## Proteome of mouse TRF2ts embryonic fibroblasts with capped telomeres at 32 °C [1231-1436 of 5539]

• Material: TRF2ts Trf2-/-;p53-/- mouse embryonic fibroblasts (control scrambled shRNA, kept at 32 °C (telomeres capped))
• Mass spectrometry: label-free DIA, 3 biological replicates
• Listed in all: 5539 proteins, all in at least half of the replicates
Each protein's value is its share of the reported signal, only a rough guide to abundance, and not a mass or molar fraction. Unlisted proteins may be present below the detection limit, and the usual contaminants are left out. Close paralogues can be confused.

1231. Hcfc1	99 ppm
1232. Csrp1	99 ppm
1233. Smarcc1	98 ppm
1234. Gatad2a	98 ppm
1235. Arl8a/Arl8b	98 ppm
1236. Septin9	98 ppm
1237. Dhx29	98 ppm
1238. Hsd17b12	98 ppm
1239. Usp39	97 ppm
1240. Cstf2t	97 ppm
1241. Gpd2	97 ppm
1242. Nudt5	97 ppm
1243. Map1s	97 ppm
1244. Hp1bp3	97 ppm
1245. Bcas2	97 ppm
1246. Ubl4a	97 ppm
1247. Polr2f	96 ppm
1248. Ankrd52	96 ppm
1249. Gar1	96 ppm
1250. Cox6b1	96 ppm
1251. Stk38	96 ppm
1252. Nploc4	96 ppm
1253. Exosc6	96 ppm
1254. Papss1	96 ppm
1255. Dip2a	96 ppm
1256. Ndufa5	96 ppm
1257. Colgalt1	96 ppm
1258. Utp20	96 ppm
1259. Arcn1	95 ppm
1260. Mad1l1	95 ppm
1261. Polr2a	95 ppm
1262. Cwc15	95 ppm
1263. Cfl2	95 ppm
1264. Mrps34	95 ppm
1265. Thop1	95 ppm
1266. Rfc4	95 ppm
1267. Asl	95 ppm
1268. Rab14	94 ppm
1269. Samhd1	94 ppm
1270. Tbcb	94 ppm
1271. Eif4ebp1	94 ppm
1272. Polr2l	94 ppm
1273. Psmd14	94 ppm
1274. Adk	94 ppm
1275. Sorbs2	94 ppm
1276. Aip	94 ppm
1277. Fhl3	94 ppm
1278. Ktn1	94 ppm
1279. Slirp	93 ppm
1280. Adcy2	93 ppm
1281. Eif1	93 ppm
1282. Lrrc40	93 ppm
1283. Rad23a	93 ppm
1284. Gnas	93 ppm
1285. Arfgap2	93 ppm
1286. Mprip	93 ppm
1287. Rfc1	93 ppm
1288. Cyfip2/Cyfip1	93 ppm
1289. Hnrnpll	92 ppm
1290. Hmgn2	92 ppm
1291. Nudt3	92 ppm
1292. Cdc37l1	92 ppm
1293. Eif3l	92 ppm
1294. Llph	92 ppm
1295. Tubb2b	92 ppm
1296. Rrp15	92 ppm
1297. Mtrex	92 ppm
1298. Timm50	92 ppm
1299. Luc7l	92 ppm
1300. Rexo2	92 ppm
1301. Krr1	92 ppm
1302. Rab34	92 ppm
1303. Gnb4/Gnb1/Gnb2	91 ppm
1304. Cobll1	91 ppm
1305. Topbp1	91 ppm
1306. Pdxdc1	91 ppm
1307. Tomm34	91 ppm
1308. Larp1	91 ppm
1309. Smarcb1	91 ppm
1310. Rab35	91 ppm
1311. Npepps	91 ppm
1312. Pak2	90 ppm
1313. Kdm2a	90 ppm
1314. Atp1b3	90 ppm
1315. Rhob	90 ppm
1316. Ap1g1	90 ppm
1317. Wdr77	90 ppm
1318. Ccn1	90 ppm
1319. Gnl2	90 ppm
1320. Nkrf	90 ppm
1321. Aldh18a1	90 ppm
1322. Ncln	90 ppm
1323. Lta4h	89 ppm
1324. Mcrip1	89 ppm
1325. Nop14	89 ppm
1326. Dr1	89 ppm
1327. Hadha	89 ppm
1328. Rpf2	89 ppm
1329. Lima1	89 ppm
1330. Tfam	89 ppm
1331. Pcmt1	89 ppm
1332. Dnajc10	89 ppm
1333. Supt16h	88 ppm
1334. Lsg1	88 ppm
1335. Surf6	88 ppm
1336. Mrps5	88 ppm
1337. Cpne1	88 ppm
1338. Tes	88 ppm
1339. Ndufa2	88 ppm
1340. Psmd3	88 ppm
1341. Hibadh	87 ppm
1342. Chmp3	87 ppm
1343. Ube2d3	87 ppm
1344. Wdr3	87 ppm
1345. Zmat2	87 ppm
1346. Wasf2	87 ppm
1347. Snap23	87 ppm
1348. Chmp2b	87 ppm
1349. Trmt1	87 ppm
1350. Ttc1	87 ppm
1351. Med1	87 ppm
1352. Mrfap1	87 ppm
1353. Sms	87 ppm
1354. Utp3	87 ppm
1355. Ube2v2	87 ppm
1356. Nradd	87 ppm
1357. Cul4b	86 ppm
1358. Wdr46	86 ppm
1359. Prpf31	86 ppm
1360. Idh3g	86 ppm
1361. Arhgdib	86 ppm
1362. Dis3	86 ppm
1363. Map2k2	86 ppm
1364. Nup98	86 ppm
1365. Capza2	86 ppm
1366. Idh1	86 ppm
1367. Kpna4	86 ppm
1368. Ppp6r3	86 ppm
1369. Utp14a	86 ppm
1370. Lin54	86 ppm
1371. Sh3glb2	86 ppm
1372. Grwd1	85 ppm
1373. Sh3glb1	85 ppm
1374. Slc12a2	85 ppm
1375. Stk39	85 ppm
1376. Map7d1	85 ppm
1377. Gprc5a	85 ppm
1378. Mfap1a/Mfap1b	85 ppm
1379. Fkbp2	85 ppm
1380. Emc8	85 ppm
1381. Rpn2	85 ppm
1382. Rsu1	85 ppm
1383. Dlgap5	85 ppm
1384. Afdn	85 ppm
1385. Rps6ka3	85 ppm
1386. Rbm12	84 ppm
1387. Farsa	84 ppm
1388. Irf2bp2	84 ppm
1389. Morf4l2	84 ppm
1390. Mrpl51	84 ppm
1391. Gps1	84 ppm
1392. Pitpna	84 ppm
1393. Hmgcs1	83 ppm
1394. Haus1	83 ppm
1395. Dbn1	83 ppm
1396. Ndufv1	83 ppm
1397. Csnk2a2	83 ppm
1398. Prrc2a	83 ppm
1399. Pik3c3	83 ppm
1400. Smarca1/Smarca5	83 ppm
1401. Nat10	83 ppm
1402. Tmem263	83 ppm
1403. Polb	83 ppm
1404. Hspa1l	83 ppm
1405. Spag7	83 ppm
1406. Msh6	83 ppm
1407. Emc2	82 ppm
1408. Stx12	82 ppm
1409. Rcc1	82 ppm
1410. Lrrc47	82 ppm
1411. Pmpcb	82 ppm
1412. Gsk3b	82 ppm
1413. Arpin	82 ppm
1414. Lnpk	82 ppm
1415. Mrps6	82 ppm
1416. Ahsa1	82 ppm
1417. Ilk	81 ppm
1418. Txndc12	81 ppm
1419. Nenf	81 ppm
1420. Lsm12	81 ppm
1421. Acadl	81 ppm
1422. Tfrc	81 ppm
1423. Exosc9	81 ppm
1424. Zcchc8	80 ppm
1425. Rbm22	80 ppm
1426. Ltbp1	80 ppm
1427. Polr1g	80 ppm
1428. Ufd1	80 ppm
1429. Sec23b	80 ppm
1430. Ppp1r11	80 ppm
1431. Lrpprc	80 ppm
1432. Pum3	80 ppm
1433. Usp9x	80 ppm
1434. Atp6v0d1	80 ppm
1435. Ncoa5	80 ppm
1436. Dimt1	79 ppm